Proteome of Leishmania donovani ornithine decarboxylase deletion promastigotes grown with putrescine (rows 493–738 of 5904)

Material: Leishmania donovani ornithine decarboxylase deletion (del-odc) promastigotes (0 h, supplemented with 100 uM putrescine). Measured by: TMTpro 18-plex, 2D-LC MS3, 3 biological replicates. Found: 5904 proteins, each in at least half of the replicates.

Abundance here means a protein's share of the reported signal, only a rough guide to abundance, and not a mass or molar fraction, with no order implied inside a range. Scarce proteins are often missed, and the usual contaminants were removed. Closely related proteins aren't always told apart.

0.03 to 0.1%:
- EIF6, Eukaryotic translation initiation factor 6 [E9BTF5]
- KYNU, Kynureninase [E9BIN6]
- LDBPK_010510, Long chain fatty acid CoA ligase, putative [E9B7B5]
- LDBPK_020280, Soluble NSF attachment protein, SNAP family protein [E9B7H5]
- LDBPK_030150, ATP-binding cassette protein subfamily F, member 1, putative [E9B7N3]
- LDBPK_030500, RRM domain-containing protein [E9B7R8]
- LDBPK_040540, Tetratricopeptide repeat/TPR repeat, putative [E9B819]
- LDBPK_040680, Ubiquitin-conjugating enzyme e2, putative [E9B833]
- LDBPK_041170, Fructose-bisphosphatase [E9B882]
- LDBPK_044360, 2-Hacid_dh_C domain-containing protein [E9BRN4]
- LDBPK_050350, N(1),N(8)-bis(glutathionyl)spermidine reductase [E9B8C5]
- LDBPK_050450, Uncharacterized protein [E9B8D5]
- LDBPK_051080, Phosphatidylinositol_4-phosphate_5-kinase_putativ e/GeneDB:LmjF.05.1080 [E9B8J8]
- LDBPK_060370, Glutamine synthetase, putative [E9B8P8]
- LDBPK_060760, Threonine ammonia-lyase [E9B8T6]
- LDBPK_061110, 2-deoxy-D-ribose 5-phosphate aldolase [E9B8X1]
- LDBPK_070240, Methionine synthase [E9B920]
- LDBPK_070250, Pitrilysin-like metalloprotease [E9B921]
- LDBPK_070700, P-type Ca(2+) transporter [E9B963]
- LDBPK_071030, Serine/threonine kinase, putative [E9B994]
- LDBPK_080900, Dpy-30 motif family protein [E9B9J2]
- LDBPK_081100, ANAPC4_WD40 domain-containing protein [E9B9L0]
- LDBPK_090570, Uncharacterized protein [E9B9U4]
- LDBPK_091490, Uncharacterized protein [E9BA34]
- LDBPK_100560, Glycerol-3-phosphate dehydrogenase [E9BAA1]
- LDBPK_100940, Peptidylprolyl isomerase [E9BAD9]
- LDBPK_100960, Small GTP-binding protein Rab11, putative [E9BAE1]
- LDBPK_101110, RNA-binding protein-like protein [E9BAF5]
- LDBPK_101200, LsmAD domain-containing protein [E9BAG4]
- LDBPK_101280, Flagellar protofilament ribbon protein-like protein [E9BAH2]
- LDBPK_110410, Ribosome biogenesis protein BOP1 homolog [E9BAM9]
- LDBPK_110590, mRNA (guanine-N(7))-methyltransferase [E9BAP7]
- LDBPK_110630, Aminopeptidase, putative [E9BAQ1]
- LDBPK_120190, Proteasome regulatory ATPase subunittcc1l8.3, putative [E9BAZ6]
- LDBPK_120340, Uncharacterized protein [E9BB14]
- LDBPK_120580, Alanine transaminase [E9BB38]
- LDBPK_120610, Serine/threonine-protein phosphatase [E9BB41]
- LDBPK_120730, NADH:flavin oxidoreductase/NADH oxidase, putative [E9BB55]
- LDBPK_130390, RNA helicase, putative [E9BBB4]
- LDBPK_130960, NADH-cytochrome b5 reductase [E9BBH0]
- LDBPK_131320, Ubiquitin-conjugating enzyme-like protein [E9BBK6]
- LDBPK_131360, Squalene monooxygenase [E9BBL0]
- LDBPK_140180, Carboxypeptidase, putative [E9BBQ3]
- LDBPK_150040, Uncharacterized protein [E9BC45]
- LDBPK_150090, Heat shock protein HslVU, ATPase subunit HslU, putative [E9BC50]
- LDBPK_150720, Uncharacterized protein [E9BCB3]
- LDBPK_151500, Proliferating cell nuclear antigen [E9BCI9]
- LDBPK_161170, Tyrosyl or methionyl-tRNA synthetase-like protein [E9BCX1]
- LDBPK_170300, Cystathionine beta-synthase [E9BD51]
- LDBPK_170660, P-type ATPase, putative [E9BD87]
- LDBPK_171080, Uncharacterized protein [E9BDC9]
- LDBPK_171340, Tetratricopeptide repeat family protein [E9BDF6]
- LDBPK_171470, L-gulonolactone oxidase, putative [E9BDG9]
- LDBPK_180010, Kinetoplast polyadenylation/uridylation factor 1 [E9BDI2]
- LDBPK_180210, Aha1_N domain-containing protein [E9BDK2]
- LDBPK_180560, V-type proton ATPase subunit C [E9BDN7]
- LDBPK_181090, Protein kinase A catalytic subunit [E9BDT9]
- LDBPK_190020, Uncharacterized protein [E9BE00]
- LDBPK_190140, Protein kinase, putative [E9BE10]
- LDBPK_190540, Methionine aminopeptidase [E9BE49]
- LDBPK_200630, CTP synthase [E9BEL0]
- LDBPK_200980, 1,2-dihydroxy-3-keto-5-methylthiopentene dioxygenase [E9BEP5]
- LDBPK_201320, Calpain-like cysteine peptidase, putative [E9BET1]
- LDBPK_201330, Uncharacterized protein [E9BET2]
- LDBPK_201390, Coatomer subunit beta [E9BET8]
- LDBPK_201610, Phosphatase-like protein [E9BEW0]
- LDBPK_210550, DnaJ protein, putative [E9BF40]
- LDBPK_210700, Phosphoglucomutase (alpha-D-glucose-1,6-bisphosphate-dependent) [E9BF55]
- LDBPK_210770, ATP-binding cassette protein subfamily E, member 1, putative [E9BF62]
- LDBPK_210980, Hypoxanthine phosphoribosyltransferase [E9BF84]
- LDBPK_211530, Vesicule-associated membrane protein, putative [E9BFD9]
- LDBPK_212090, 60S ribosomal protein L32 [E9BFJ5]
- LDBPK_212200, Proteasome subunit alpha type [E9BFK5]
- LDBPK_220009, Heat shock protein DNAJ, putative [E9BFL6]
- LDBPK_220440, Proteasome regulatory ATPase subunit 1, putative [E9BFR3]
- LDBPK_230060, Peptidyl-prolyl cis-trans isomerase [E9BG26]
- LDBPK_230310, Pteridine reductase 1 [E9BG51]
- LDBPK_231850, TPH domain-containing protein [E9BGJ9]
- LDBPK_240270, Dynein intermediate-chain-like protein [E9BGN9]
- LDBPK_240780, Malic enzyme [E9BGU0]
- LDBPK_240790, Malic enzyme, putative [E9BGU1]
- LDBPK_240960, Uncharacterized protein [E9BGV9]
- LDBPK_251920, Not1 N-terminal domain, CCR4-Not complex component family protein [E9BHU6]
- LDBPK_260600, Uncharacterized protein [E9BI73]
- LDBPK_261690, Cytochrome c oxidase subunit V, putative [E9BII1]
- LDBPK_261790, HEAT repeat-containing protein 1 [E9BIJ1]
- LDBPK_262000, Uncharacterized protein [E9BIL1]
- LDBPK_262400, Fibronectin type-III domain-containing protein [E9BIQ1]
- LDBPK_262670, Uncharacterized protein [E9BIS8]
- LDBPK_270720, Uncharacterized protein [E9BJ06]
- LDBPK_270790, Isovaleryl-coA dehydrogenase, putative [E9BJ13]
- LDBPK_270930, Cysteine desulfurase [E9BJ27]
- LDBPK_270980, Mitochondrial RNA binding protein 1 [E9BJ32]
- LDBPK_271010, Intraflagellar transport protein IFT88, putative [E9BJ35]
- LDBPK_271140, Uncharacterized protein [E9BJ46]
- LDBPK_271540, BRO1 domain-containing protein [E9BJ86]
- LDBPK_271580, MEX67-like NTF2-like domain-containing protein [E9BJ90]
- LDBPK_271940, D-lactate dehydrogenase-like protein [E9BJC4]
- LDBPK_280240, Glycerol-3-phosphate dehydrogenase [E9BK64]
- LDBPK_280570, 40S ribosomal protein S26 [E9BK95]
- LDBPK_281210, Guanine nucleotide-binding protein subunit beta-like protein [E9BJJ2]
- LDBPK_281240, Electron transfer flavoprotein subunit alpha [E9BJJ5]
- LDBPK_281850, Proteasome regulatory non-ATP-ase subunit 2, putative [E9BJQ6]
- LDBPK_282050, Zinc transporter, putative [E9BJS6]
- LDBPK_283090, Malate dehydrogenase [E9BK25]
- LDBPK_290160, Intraflagellar transport protein B2 [E9BKG2]
- LDBPK_290520, Cofilin-like protein [E9BKJ8]
- LDBPK_290640, ATP-binding cassette protein subfamily A, member 10, putative [E9BKL0]
- LDBPK_290810, U-box domain protein, putative [E9BKM7]
- LDBPK_290940, Uncharacterized protein [E9BKP0]
- LDBPK_291000, Letm1 RBD domain-containing protein [E9BKP6]
- LDBPK_291240, Tryparedoxin [E9BKS0]
- LDBPK_291400, Carnitine/choline acetyltransferase, putative [E9BKT6]
- LDBPK_292680, Serine/threonine-protein kinase, putative [E9BL65]
- LDBPK_300680, PDZ domain-containing protein [E9BLG2]
- LDBPK_301810, ASH domain-containing protein [E9BLS4]
- LDBPK_302360, Sphingosine phosphate lyase-like protein, putative [E9BLX9]
- LDBPK_302860, Uncharacterized protein [E9BM29]
- LDBPK_302920, Aldehyde dehydrogenase, putative [E9BM35]
- LDBPK_303430, Phosphoglycerate kinase [E9BM86]
- LDBPK_310200, Nucleolar protein, putative [E9BME2]
- LDBPK_310260, ATP-dependent RNA helicase, putative [E9BME8]
- LDBPK_320050, Protein transport protein Sec13, putative [E9BNB0]
- LDBPK_320080, Glycylpeptide N-tetradecanoyltransferase [E9BNB3]
- LDBPK_320660, AMMECR1 domain-containing protein [E9BNH0]
- LDBPK_320920, Phenylalanine--tRNA ligase [E9BNJ6]
- LDBPK_321120, Dynein, putative [E9BNL5]
- LDBPK_322960, Proteasome regulatory non-ATP-ase subunit, putative [E9BP47]
- LDBPK_323050, Uncharacterized protein [E9BP56]
- LDBPK_323820, 3-hydroxyisobutyryl-coenzyme a hydrolase-like protein [E9BPD2]
- LDBPK_324020, Myosin XXI [E9BPF2]
- LDBPK_330340, ATP-binding cassette protein subfamily F, member 3, putative [E9BPW3]
- LDBPK_330660, Uncharacterized protein [E9BPZ5]
- LDBPK_331130, Uncharacterized protein [E9BQ42]
- LDBPK_331470, Mitogen activated protein kinase, putative [E9BQ78]
- LDBPK_332040, Phosphoribosylpyrophosphate synthetase, putative [E9BQD4]
- LDBPK_332680, Isocitrate dehydrogenase [E9BPK6]
- LDBPK_340170, Malate dehydrogenase [E9BQH1]
- LDBPK_341060, p-glycoprotein [E9BQQ7]
- LDBPK_342370, C2 domain-containing protein [E9BR35]
- LDBPK_342530, RRM domain-containing protein [E9BR51]
- LDBPK_343220, DNA topoisomerase I [E9BRC0]
- LDBPK_343890, Ubiquitin carboxyl-terminal hydrolase [E9BRI7]
- LDBPK_344250, Cyclic nucleotide-binding domain-containing protein [E9BRM4]
- LDBPK_350990, Aldose 1-epimerase, putative [E9BRX5]
- LDBPK_351240, Short chain dehydrogenase, putative [E9BS00]
- LDBPK_351470, Uncharacterized protein [E9BS23]
- LDBPK_351490, Arginase [E9BS25]
- LDBPK_353070, 1-alkyl-2-acetylglycerophosphocholine esterase [E9BSH7]
- LDBPK_354620, SET domain family protein [E9BSY1]
- LDBPK_354780, Hsp70 family protein [E9BSZ7]
- LDBPK_354920, Uncharacterized protein [E9BT11]
- LDBPK_354940, TPR repeat family protein [E9BT13]
- LDBPK_360050, PUF1, putative [E9BT65]
- LDBPK_361050, 40S ribosomal protein S10, putative [E9BTG5]
- LDBPK_361580, Uncharacterized protein [E9BTL7]
- LDBPK_361710, Poly-zinc finger protein 2, putative [E9BTN0]
- LDBPK_362260, DEAD box RNA helicase, putative [E9BTT5]
- LDBPK_363020, 40S ribosomal protein S24 [E9BU11]
- LDBPK_363150, ATP-dependent RNA helicase, putative [E9BU24]
- LDBPK_363250, ATP synthase, putative [E9BU34]
- LDBPK_363550, 60S ribosomal protein L29 [E9BU64]
- LDBPK_363700, Uncharacterized protein [E9BU78]
- LDBPK_364570, Proteasome regulatory ATPase subunit [E9BUG5]
- LDBPK_364670, Mitochondrial intermediate peptidase, putative [E9BUH5]
- LDBPK_365410, Aldehyde dehydrogenase [E9BUP9]
- LDBPK_365570, Uncharacterized protein [E9BUR4]
- LDBPK_365590, 2-methoxy-6-polyprenyl-1,4-benzoquinol methylase, mitochondrial [E9BUR6]
- LDBPK_365620, NADH dehydrogenase, putative [E9BUR9]
- LDBPK_366650, Rab-GAP TBC domain-containing protein [E9BV21]

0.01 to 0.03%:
- LDBPK_010310, Acidocalcisomal exopolyphosphatase, putative [E9B795]
- LDBPK_010540, Long chain fatty acid CoA ligase, putative [E9B7B8]
- LDBPK_030040, Alanine--glyoxylate transaminase [E9B7M2]
- LDBPK_030520, 26S protease regulatory subunit, putative [E9B7S0]
- LDBPK_040430, Calpain-like cysteine peptidase, putative [E9B809]
- LDBPK_040440, Adenylosuccinate lyase [E9B810]
- LDBPK_040570, Spermidine synthase, putative [E9B822]
- LDBPK_040770, Nascent polypeptide associated complex subunit-like protein, copy 1 [E9B842]
- LDBPK_050040, Paraflagellar rod component par4, putative [E9B894]
- LDBPK_070380, Uncharacterized protein [E9B933]
- LDBPK_070470, Paraflagellar rod family protein [E9B942]
- LDBPK_070910, Flavoprotein subunit-like protein [E9B982]
- LDBPK_080010, Structural maintenance of chromosomes protein [E9B9M1]
- LDBPK_080420, Guanine nucleotide-binding protein subunit beta-like protein [E9B9E7]
- LDBPK_100540, Mitogen-activated protein kinase [E9BA99]
- LDBPK_100900, Nuclear transport factor 2, putative [E9BAD5]
- LDBPK_100920, Histone H3 [E9BAD7]
- LDBPK_120850, Arginine N-methyltransferase-like protein [E9BB67]
- LDBPK_131010, Uncharacterized protein [E9BBH5]
- LDBPK_131420, Pyrroline-5-carboxylate reductase [E9BBL6]
- LDBPK_140240, HIT domain-containing protein [E9BBQ9]
- LDBPK_140250, Signal sequence receptor subunit gamma [E9BBR0]
- LDBPK_170780, VID27 domain-containing protein [E9BD99]
- LDBPK_171020, ATP-dependent RNA helicase, putative [E9BDC3]
- LDBPK_171520, Ubiquitinyl hydrolase 1 [E9BDH4]
- LDBPK_180020, Diphosphomevalonate decarboxylase [E9BDI3]
- LDBPK_181140, Ras-related protein rab-5, putative [E9BDU4]
- LDBPK_190440, Nucleosome assembly protein, putative [E9BE39]
- LDBPK_190800, ATP-binding cassette protein subfamily F, member 2, putative [E9BE75]
- LDBPK_201640, Ribosome biogenesis protein, putative [E9BEW2]
- LDBPK_220013, Glutamine amidotransferase [E9BFL9]
- LDBPK_221350, ATP-dependent DEAD/H RNA helicase, putative [E9BG00]
- LDBPK_230020, CCR4-NOT transcription complex subunit 11 [E9BG22]
- LDBPK_230290, ABC-thiol transporter [E9BG49]
- LDBPK_230380, V-type proton ATPase subunit G [E9BG58]
- LDBPK_230470, Aldose 1-epimerase-like protein [E9BG67]
- LDBPK_230610, Uncharacterized protein [E9BG81]
- LDBPK_231880, Pyridoxal phosphate homeostasis protein [E9BGK2]
- LDBPK_231910, V-type proton ATPase subunit a [E9BGK5]
- LDBPK_250290, Uncharacterized protein [E9BHD3]
- LDBPK_251670, Uncharacterized protein [E9BHS1]
- LDBPK_260370, Uncharacterized protein [E9BI50]
- LDBPK_270390, Nucleoporin, putative [E9BIX3]
- LDBPK_271800, Uncharacterized protein [E9BJB0]
- LDBPK_272220, Transcription elongation regulator-like protein [E9BJF2]
- LDBPK_280110, Proteasome subunit beta [E9BK51]
- LDBPK_282080, X-pro, dipeptidyl-peptidase,serine peptidase, Clan SC, family S15, putative [E9BJS9]
- LDBPK_282120, Uncharacterized protein [E9BJT3]
- LDBPK_282220, Mitochondrial DEAD box protein, putative [E9BJU3]
- LDBPK_290060, Tryptophanyl-tRNA synthetase [E9BKF3]
- LDBPK_291090, Uncharacterized protein [E9BKQ5]
- LDBPK_291570, Uncharacterized protein [E9BKV5]
- LDBPK_300380, Phosphatase 2C, putative [E9BLD2]
- LDBPK_310150, Ubiquitin carboxyl-terminal hydrolase [E9BMD7]
- LDBPK_310170, DNA-directed RNA polymerase subunit beta [E9BMD9]
- LDBPK_312320, 3,2-trans-enoyl-CoA isomerase, mitochondrial, putative [E9BN03]
- LDBPK_312350, ADP-ribosylation factor, putative [E9BN06]
- LDBPK_312380, 3'-nucleotidase/nuclease, putative [E9BN09]
- LDBPK_313210, Phosphoglycan beta 1,3 galactosyltransferase 5 [E9BN91]
- LDBPK_320320, Intraflagellar transport protein 140 [E9BND7]
- LDBPK_320710, OSM3-like kinesin, putative [E9BNH5]
- LDBPK_321150, HECT-type E3 ubiquitin transferase [E9BNL8]
- LDBPK_321400, Cleavage and polyadenylation specificity factor-like protein [E9BNP3]
- LDBPK_322310, V-SNARE coiled-coil homology domain-containing protein [E9BNY2]
- LDBPK_322410, CS domain-containing protein [E9BNZ2]
- LDBPK_340120, Adenylate kinase, putative [E9BQG6]
- LDBPK_340400, Uncharacterized protein [E9BQJ4]
- LDBPK_343530, Serine palmitoyltransferase-like protein [E9BRF1]
- LDBPK_352040, 60S ribosomal protein L32 [E9BS76]
- LDBPK_353250, RRM domain-containing protein [E9BSJ5]
- LDBPK_361670, Proteasome subunit alpha type [E9BTM6]
- LDBPK_363240, Thioredoxin domain-containing protein [E9BU33]
- LDBPK_363750, Cysteine synthase [E9BU83]
- LDBPK_363940, 40S ribosomal protein S27-1, putative [E9BUA2]
- LDBPK_363960, Nascent polypeptide-associated complex subunit beta [E9BUA4]
- LDBPK_365010, Paraflagellar rod component, putative [E9BUK9]